Bacillus subtilis ATP-dependent Clp protease ATP-binding subunit ClpE (clpE)

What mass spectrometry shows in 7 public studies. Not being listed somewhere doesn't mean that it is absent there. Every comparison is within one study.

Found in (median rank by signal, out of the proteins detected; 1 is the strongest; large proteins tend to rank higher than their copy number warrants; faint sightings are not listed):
  pellicle biofilm; rank 970 of 2500 (1 study)
  cultured cells; rank 910 of 1700 (4 studies, 130 to 1200)
  spores; rank 850 of 1300 (1 study)

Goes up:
  cytosolic proteins of Bacillus subtilis 168 trp+ grown in Belitsky minimal medium; 1 mM diamide for 1 h vs untreated control: 6.4× (n=3)
  Bacillus subtilis PY79 cells with clean deletion of rsbRA-rsbS and all other stressosome components; 3% ethanol (60 min) vs untreated, in stressosome deletion strain: 2.3× (n=3)
  Bacillus subtilis PY79 cells with stop codons in rsbRA and rsbS and deletion of other stressosome components; 3% ethanol (60 min) vs untreated, in rsbRA/rsbS stop-codon strain: 2× (n=3)
  Bacillus subtilis cultures grown in LB medium at 37 °C; 15 min at 54 °C vs before heat shock, wild type: 16× (n=3)
  Bacillus subtilis cultures grown in LB medium at 37 °C; 30 min at 54 °C vs before heat shock, wild type: 3.6× (n=3)
  Bacillus subtilis cultures grown in LB medium at 37 °C; 60 min at 54 °C vs before heat shock, wild type: 2× (n=3)
  Bacillus subtilis cultures grown in LB medium at 37 °C; 15 min at 54 °C vs before heat shock, ymcA deletion: 43× (n=3); this study has 3 more such comparisons
  Bacillus subtilis 168 cells grown in LB; transition phase vs late exponential phase, wild type: 2.3× (n=4)
  Bacillus subtilis 168 cells grown in LB; transition phase vs late exponential phase, (p)ppGpp0 mutant: 2.3× (n=4)
  Bacillus subtilis 168 cells grown in LB; transition phase vs late exponential phase, (p)ppGpp0 ymcA double mutant: 2.5× (n=4)
  Bacillus subtilis 168 cells grown in LB; ymcA deletion vs wild type, late exponential phase: 1.8× (n=4)
  pellicle biofilm of Bacillus subtilis NCIB 3610; 20 h vs 8 h of biofilm growth: 1.9× (n=3)
  pellicle biofilm of Bacillus subtilis NCIB 3610; 32 h vs 8 h of biofilm growth: 1.9× (n=3)

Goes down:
  Bacillus subtilis PY79 cells with stop codons in rsbRA and rsbS and deletion of other stressosome components vs Bacillus subtilis PY79 wild-type cells; rsbRA and rsbS stop codons with other stressosome component deletions vs wild type, untreated: 2.5× (n=3)